# PF3D7_0624900 – GAS8-like protein, putative, Plasmodium falciparum [C6KT85]

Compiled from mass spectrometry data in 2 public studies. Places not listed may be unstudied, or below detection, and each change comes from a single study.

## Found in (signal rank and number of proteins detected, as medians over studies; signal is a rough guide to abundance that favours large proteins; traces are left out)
- cultured cells	no. 2000 of 4200 (1 study)
- stage V gametocytes	no. 1500 of 2300 (1 study)

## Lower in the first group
- GID2 knockout vs wild type — Plasmodium falciparum parasites in cultured human red blood cells, whole cell lysate — 3.4-fold (n=5)
- GD1 knockout vs wild type, day 5 — Plasmodium falciparum gametocytes in cultured human red blood cells — 3.9-fold (n=5)
- DPL deletion vs wild type, day 6 — Plasmodium falciparum IGP2 gametocytes in cultured human red blood cells — 5-fold (n=4)
- DPL deletion vs wild type, day 9 — Plasmodium falciparum IGP2 gametocytes in cultured human red blood cells — 5.4-fold (n=4)
- DPL deletion vs wild type, day 12 — Plasmodium falciparum IGP2 gametocytes in cultured human red blood cells — 8.5-fold (n=4)